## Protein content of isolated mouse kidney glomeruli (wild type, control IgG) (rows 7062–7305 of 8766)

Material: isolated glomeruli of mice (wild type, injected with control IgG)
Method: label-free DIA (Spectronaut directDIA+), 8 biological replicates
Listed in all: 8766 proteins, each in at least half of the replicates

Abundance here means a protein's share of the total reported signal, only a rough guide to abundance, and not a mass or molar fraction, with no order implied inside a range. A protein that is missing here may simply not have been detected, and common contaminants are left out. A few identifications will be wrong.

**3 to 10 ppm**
Protein AATF (Aatf) [Q9JKX4]
Monoacylglycerol lipase ABHD6 (Abhd6) [Q8R2Y0]
BRCA1-A complex subunit Abraxas 1 (Abraxas1) [Q8BPZ8]
Ankyrin repeat and BTB/POZ domain-containing protein 2 (Abtb2) [Q7TQI7]
Activin receptor type-1B (Acvr1b) [Q61271]
Advanced glycosylation end product-specific receptor (Ager) [Q62151]
Angiotensinogen (Agt) [P11859]
Type-1 angiotensin II receptor-associated protein (Agtrap) [Q9WVK0]
Transcription factor Gibbin (Ahdc1) [Q6PAL7]
Aly/REF export factor 2 (Alyref2) [Q9JJW6]
Archaemetzincin-2 (Amz2) [Q400C8]
Aprataxin and PNK-like factor (Aplf) [Q9D842]
Amyloid beta precursor like protein 1 (Aplp1) [Q03157]
Ecto-ADP-ribosyltransferase 4 (Art4) [Q9CRA0]
Zinc-alpha-2-glycoprotein (Azgp1) [Q64726]
Ubiquitin carboxyl-terminal hydrolase BAP1 (Bap1) [Q99PU7]
Bromodomain adjacent to zinc finger domain protein 2B (Baz2b) [A2AUY4]
BBSome complex member BBS7 (Bbs7) [Q8K2G4]
HMG box transcription factor BBX (Bbx) [Q8VBW5]
Bisphosphoglycerate mutase (Bpgm) [P15327]
BRCA1-associated protein (Brap) [Q99MP8]
Barttin (Bsnd) [Q8VIM4]
Calcium-binding and coiled-coil domain-containing protein 1 (Calcoco1) [Q8CGU1]
Chromobox protein homolog 6 (Cbx6) [Q9DBY5]
Coiled-coil domain containing 28A (Ccdc28a) [Q8CEI3]
CD99 antigen-like protein 2 (Cd99l2) [Q8BIF0]
Cadherin-related family member 5 (Cdhr5) [Q8VHF2]
Cyclin-dependent kinase 10 (Cdk10) [Q3UMM4]
CCAAT/enhancer-binding protein gamma (Cebpg) [P53568]
CUGBP Elav-like family member 2 (Celf2) [Q9Z0H4]
Cadherin EGF LAG seven-pass G-type receptor 2 (Celsr2) [Q9R0M0]
Complement factor B (Cfb) [P04186]
Chloride channel protein ClC-Ka (Clcnka) [Q9WUB7]
Cochlin (Coch) [Q62507]
Collectin-12 (Colec12) [Q8K4Q8]
Ubiquinone biosynthesis O-methyltransferase, mitochondrial (Coq3) [Q8BMS4]
CREB-regulated transcription coactivator 1 (Crtc1) [Q68ED7]
Beta/gamma crystallin domain-containing protein 3 (Crybg3) [Q80W49]
Death-associated protein kinase 1 (Dapk1) [Q80YE7]
Probable ATP-dependent RNA helicase DDX49 (Ddx49) [Q4FZF3]
DENN domain-containing protein 11 (Dennd11) [Q3UHG7]
ATP synthase subunit s, mitochondrial (Dmac2l) [Q9CRA7]
DnaJ homolog subfamily C member 16 (Dnajc16) [Q80TN4]
2-(3-amino-3-carboxypropyl)histidine synthase subunit 1 (Dph1) [Q5NCQ5]
Probable E3 ubiquitin-protein ligase DTX3 (Dtx3) [Q80V91]
Ephrin type-A receptor 4 (Epha4) [Q03137]
Fructose-1,6-bisphosphatase isozyme 2 (Fbp2) [P70695]
General transcription factor IIE subunit 2 (Gtf2e2) [Q9D902]
5-taurinomethyluridine-[tRNA] synthase subunit GTPB3, mitochondrial (Gtpbp3) [Q923K4]
HAUS augmin-like complex subunit 7 (Haus7) [Q8BKT8]
Histone deacetylase 4 (Hdac4) [Q6NZM9]
HMG box domain containing 4 (Hmgxb4) [Q80Y32]
BLOC-2 complex member HPS5 (Hps5) [P59438]
3-keto-steroid reductase/17-beta-hydroxysteroid dehydrogenase 7 (Hsd17b7) [O88736]
ICOS ligand (Icoslg) [Q9JHJ8]
Protein Jade-1 (Jade1) [Q6ZPI0]
E3 ubiquitin-protein ligase Jade-2 (Jade2) [Q6ZQF7]
Junction-mediating and -regulatory protein (Jmy) [Q9QXM1]
Kelch repeat and BTB domain-containing protein 11 (Kbtbd11) [Q8BNW9]
Kelch domain-containing protein 7A (Klhdc7a) [A2APT9]
KICSTOR complex protein kaptin (Kptn) [Q8VCX6]
Leucine-rich repeat-containing protein 75A (Lrrc75a) [Q7TSF4]
Latent-transforming growth factor beta-binding protein 3 (Ltbp3) [Q61810]
Lumican (Lum) [P51885]
Ly6/PLAUR domain-containing protein 1 (Lypd1) [Q8BLC3]
MARCKS-related protein (Marcksl1) [P28667]
MAP/microtubule affinity-regulating kinase 3 (Mark3) [Q03141]
Calcium uniporter regulatory subunit MCUb, mitochondrial (Mcub) [Q810S1]
Mediator of RNA polymerase II transcription subunit 27 (Med27) [Q9DB40]
E3 ubiquitin-protein ligase MIB2 (Mib2) [Q8R516]
M-phase phosphoprotein 6 (Mphosph6) [Q9D1Q1]
rRNA methyltransferase 3, mitochondrial (Mrm3) [Q5ND52]
Large ribosomal subunit protein uL30m (Mrpl30) [Q9D7N6]
Myc target protein 1 (Myct1) [Q8R411]
Myosin-8 (Myh8) [P13542]
Nucleolar complex protein 3 homolog (Noc3l) [Q8VI84]
Netrin-G2 (Ntng2) [Q8R4F1]
Oligophrenin-1 (Ophn1) [Q99J31]
Origin recognition complex subunit 3 (Orc3) [Q9JK30]
Origin recognition complex subunit 5 (Orc5) [Q9WUV0]
Oxysterol-binding protein (Osbpl7) [A2A716]
Protein PAXX (Paxx) [Q8K0Y7]
Peroxisomal targeting signal 2 receptor (Pex7) [P97865]
Phosphorylase b kinase regulatory subunit beta (Phkb) [Q7TSH2]
Pleckstrin homology-like domain family A member 1 (Phlda1) [Q62392]
Phosphoinositide-3-kinase-interacting protein 1 (Pik3ip1) [Q7TMJ8]
Homeobox protein PKNOX1 (Pknox1) [O70477]
Pleckstrin (Plek) [Q9JHK5]
DNA-directed RNA polymerases I and III subunit RPAC2 (Polr1d) [P97304]
DNA-directed RNA polymerase I subunit RPA49 (Polr1e) [Q8K202]
DNA-directed RNA polymerase I subunit RPA43 (Polr1f) [Q78WZ7]
DNA-directed RNA polymerase III subunit RPC5 (Polr3e) [Q9CZT4]
Periostin (Postn) [Q62009]
Protein phosphatase 1L (Ppm1l) [Q8BHN0]
Protein arginine N-methyltransferase 9 (Prmt9) [Q3U3W5]
Prominin-1 (Prom1) [O54990]
Proline-rich protein 14 (Prr14) [Q7TPN9]
Phosphatidylserine synthase 1 (Ptdss1) [Q99LH2]
Glutamyl-tRNA(Gln) amidotransferase subunit A, mitochondrial (Qrsl1) [Q9CZN8]
Rab-3A-interacting protein (Rab3ip) [Q68EF0]
Cell cycle checkpoint protein RAD1 (Rad1) [Q9QWZ1]
Ras-related protein Rap-2b (Rap2b) [P61226]
RB1-inducible coiled-coil protein 1 (Rb1cc1) [Q9ESK9]
Putative ribosome-binding factor A, mitochondrial (Rbfa) [Q6P3B9]
Retinol-binding protein 4 (Rbp4) [Q00724]
Roquin-2 (Rc3h2) [P0C090]
ATP-dependent DNA helicase Q1 (Recql) [Q9Z129]
Proto-oncogene tyrosine-protein kinase receptor Ret (Ret) [P35546]
Guanine nucleotide exchange factor subunit RIC1 (Ric1) [Q69ZJ7]
Rho family-interacting cell polarization regulator 2 (Ripor2) [Q80U16]
E3 ubiquitin-protein ligase RNF4 (Rnf4) [Q9QZS2]
Lysine-specific demethylase 9 (Rsbn1) [Q80T69]
AP-4 complex accessory subunit RUSC1 (Rusc1) [Q8BG26]
Protein SCO2 homolog, mitochondrial (Sco2) [Q8VCL2]
Selenoprotein P (Selenop) [P70274]
Semaphorin-3E (Sema3e) [P70275]
Semaphorin-3F (Sema3f) [O88632]
Secretion-regulating guanine nucleotide exchange factor (Sergef) [Q80YD6]
Histone-lysine N-methyltransferase SETD2 (Setd2) [E9Q5F9]
SH2 domain-containing adapter protein B (Shb) [Q6PD21]
Signal-induced proliferation-associated 1-like protein 1 (Sipa1l1) [Q8C0T5]
NAD-dependent protein deacetylase sirtuin-1 (Sirt1) [Q923E4]
NAD-dependent protein lipoamidase sirtuin-4, mitochondrial (Sirt4) [Q8R216]
Solute carrier family 23 member 1 (Slc23a1) [Q9Z2J0]
Peroxisomal membrane protein PMP34 (Slc25a17) [O70579]
Mitochondrial basic amino acids transporter (Slc25a29) [Q8BL03]
Solute carrier family 2, facilitated glucose transporter member 9 (Slc2a9) [Q3T9X0]
High affinity copper uptake protein 1 (Slc31a1) [Q8K211]
Neutral amino acid transporter 9 (Slc38a9) [Q8BGD6]
Sodium- and chloride-dependent GABA transporter 2 (Slc6a13) [P31649]
Structural maintenance of chromosomes protein 4 (Smc4) [Q8CG47]
Sorting nexin-16 (Snx16) [Q8C080]
Extracellular superoxide dismutase [Cu-Zn] (Sod3) [O09164]
Transcription factor SOX-13 (Sox13) [Q04891]
Transcription factor SOX-5 (Sox5) [P35710]
Spindlin interactor and repressor of chromatin-binding protein (Spindoc) [Q05AH6]
Protein spire homolog 1 (Spire1) [Q52KF3]
Single-stranded DNA-binding protein 3 (Ssbp3) [Q9D032]
Alpha-N-acetyl-neuraminyl-2,3-beta-galactosyl-1,3-N-acetyl-galactosaminide alpha-2,6-sialyltransferase (St6galnac4) [Q9R2B6]
KICSTOR complex protein SZT2 (Szt2) [A2A9C3]
Threonine--tRNA ligase 2, cytoplasmic (Tars3) [Q8BLY2]
TBC1 domain family member 13 (Tbc1d13) [Q8R3D1]
Transforming growth factor beta receptor type 3 (Tgfbr3) [O88393]
Mitochondrial import inner membrane translocase subunit Tim17-A (Timm17a) [Q9Z0V8]
Complex I assembly factor TIMMDC1, mitochondrial (Timmdc1) [Q8BUY5]
Talin rod domain-containing protein 1 (Tlnrd1) [Q9ERE8]
Tubulin polyglutamylase complex subunit 1 (Tpgs1) [Q99MS8]
TNF receptor-associated factor 5 (Traf5) [P70191]
Transcriptional-regulating factor 1 (Trerf1) [Q8BXJ2]
E3 ubiquitin-protein ligase TRIM33 (Trim33) [Q99PP7]
E3 ubiquitin-protein ligase TRIM41 (Trim41) [Q5NCC3]
Transient receptor potential cation channel subfamily V member 2 (Trpv2) [Q9WTR1]
Tetratricopeptide repeat protein 5 (Ttc5) [Q99LG4]
S-adenosyl-L-methionine-dependent tRNA 4-demethylwyosine synthase TYW1 (Tyw1) [Q8BJM7]
Ubiquitin carboxyl-terminal hydrolase 54 (Usp54) [Q8BL06]
UDP-glucuronic acid decarboxylase 1 (Uxs1) [Q91XL3]
Valine--tRNA ligase, mitochondrial (Vars2) [Q3U2A8]
WD repeat and FYVE domain-containing protein 2 (Wdfy2) [Q8BUB4]
WD repeat-containing protein 54 (Wdr54) [Q9R0D8]
WD repeat-containing protein 70 (Wdr70) [Q3TWF6]
YTH domain-containing family protein 1 (Ythdf1) [P59326]
mRNA decay activator protein ZFP36L1 (Zfp36l1) [P23950]
Zinc finger CCCH-type with G patch domain-containing protein (Zgpat) [Q8VDM1]
Zinc finger protein 131 (Znf131) [Q8K3J5]
Zinc finger protein 609 (Znf609) [Q8BZ47]

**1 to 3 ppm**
RIKEN cDNA A930017K11 gene (A930017K11Rik) [E0CXQ2]
Angiotensin-converting enzyme 2 (Ace2) [Q8R0I0]
Adipocyte enhancer-binding protein 1 (Aebp1) [Q640N1]
Aminopeptidase O (Aopep) [Q8BXQ6]
ARL14 effector protein (Arl14ep) [Q8BIX3]
Armadillo repeat-containing X-linked protein 1 (Armcx1) [Q9CX83]
Serine-protein kinase ATM (Atm) [Q62388]
V-type proton ATPase 116 kDa subunit a 2 (Atp6v0a2) [P15920]
Phospholipid-transporting ATPase ID (Atp8b2) [P98199]
Ataxin-3 (Atxn3) [Q9CVD2]
5-azacytidine-induced protein 2 (Azi2) [Q9QYP6]
Beta-1,4 N-acetylgalactosaminyltransferase 1 (B4galnt1) [Q09200]
Golgin-45 (Blzf1) [Q8R2X8]
Calcineurin binding protein 1 (Cabin1) [G3X8Q1]
Caspase-1 (Casp1) [P29452]
Cilia- and flagella-associated protein 410 (Cfap410) [Q8C6G1]
CUE domain-containing protein 2 (Cuedc2) [Q9CXX9]
DmX-like protein 2 (Dmxl2) [Q8BPN8]
Receptor-binding cancer antigen expressed on SiSo cells (Ebag9) [Q9D0V7]
Ectonucleoside triphosphate diphosphohydrolase 2 (Entpd2) [O55026]
Exosome complex component RRP40 (Exosc3) [Q7TQK4]
FUN14 domain-containing protein 1 (Fundc1) [Q9DB70]
Glyceraldehyde-3-phosphate dehydrogenase, testis-specific (Gapdhs) [Q64467]
Guanylate-binding protein 5 (Gbp5) [Q8CFB4]
Uncharacterized protein C7orf57 homolog (Gm11992) [Q5SS90]
Predicted gene 7694 (Gm7694) [J3QNH8]
GPN-loop GTPase 3 (Gpn3) [Q9D3W4]
Interleukin-17 receptor C (Il17rc) [Q8K4C2]
INO80 complex subunit B (Ino80b) [Q99PT3]
Importin-13 (Ipo13) [Q8K0C1]
Inter-alpha-trypsin inhibitor heavy chain H1 (Itih1) [Q61702]
Kelch-like protein 11 (Klhl11) [Q8CE33]
Neural cell adhesion molecule L1 (L1cam) [P11627]
Ligand of Numb protein X 2 (Lnx2) [Q91XL2]
Volume-regulated anion channel subunit LRRC8B (Lrrc8b) [Q5DU41]
Leucine-zipper-like transcriptional regulator 1 (Lztr1) [Q9CQ33]
Mitogen-activated protein kinase kinase kinase 8 (Map3k8) [Q07174]
Transcription termination factor 2, mitochondrial (Mterf2) [Q8BKY8]
Metaxin (Mtx3) [D3YTP3]
NADPH-dependent diflavin oxidoreductase 1 (Ndor1) [A2AI05]
Nectin-3 (Nectin3) [Q9JLB9]
Neuroguidin (Ngdn) [Q9DB96]
NTF2-related export protein 1 (Nxt1) [Q9QZV9]
Protocadherin gamma C3 (Pcdhgc3) [Q91XX1]
Programmed cell death protein 2 (Pdcd2) [P46718]
Phagosome assembly factor 1 (Phaf1) [Q922R1]
PHD finger protein 23 (Phf23) [Q8BSN5]
Phosphorylase b kinase gamma catalytic chain, liver/testis isoform (Phkg2) [Q9DB30]
Phospholipase B-like 1 (Plbd1) [Q8VCI0]
Pleckstrin homology domain-containing family M member 1 (Plekhm1) [Q7TSI1]
Phosphatidylinositol 3,4,5-trisphosphate-dependent Rac exchanger 1 protein (Prex1) [Q69ZK0]
Major prion protein (Prnp) [P04925]
Uncharacterized protein C1orf50 homolog (Q5EBG8)
Protein C3orf33 homolog (Q8BN57)
RNA-binding protein 43 (Rbm43) [Q99J64]
Chaperone Ric-8B (Ric8b) [Q80XE1]
Rearranged L-myc fusion sequence (Rlf) [A2A7F4]
NAD-dependent protein deacylase sirtuin-6 (Sirt6) [P59941]
Solute carrier family 25 member 16 (Slc25a16) [Q8C0K5]
Sodium-dependent neutral amino acid transporter B(0)AT3 (Slc6a18) [O88576]
Guanine nucleotide exchange protein SMCR8 (Smcr8) [Q3UMB5]
Maspardin (Spg21) [Q9CQC8]
Steroid receptor RNA activator 1 (Sra1) [Q80VJ2]
F-box-like/WD repeat-containing protein TBL1XR1 (Tbl1xr1) [Q8BHJ5]
Trimethylguanosine synthase (Tgs1) [Q923W1]
Transducin-like enhancer protein 4 (Tle4) [Q62441]
Transmembrane protein 161A (Tmem161a) [Q8VCA6]
Novel acetylcholine receptor chaperone (Tmem35a) [Q9D328]
Tumor necrosis factor ligand superfamily member 12 (Tnfsf12) [O54907]
Thiosulfate sulfurtransferase/rhodanese-like domain-containing protein 3 (Tstd3) [Q9D0B5]
Tetratricopeptide repeat protein 27 (Ttc27) [Q8CD92]
Terminal uridylyltransferase 4 (Tut4) [B2RX14]
BRCA1-A complex subunit RAP80 (Uimc1) [Q5U5Q9]
Ubiquitin carboxyl-terminal hydrolase 13 (Usp13) [Q5BKP2]
Vascular endothelial growth factor D (Vegfd) [P97946]
WD repeat-containing protein WRAP73 (Wrap73) [Q9JM98]
Zinc finger TRAF-type-containing protein 1 (Zftraf1) [P0DW87]
Zinc finger FYVE domain-containing protein (Zfyve9) [A2A8R0]
Zinc finger protein 574 (Znf574) [Q8BY46]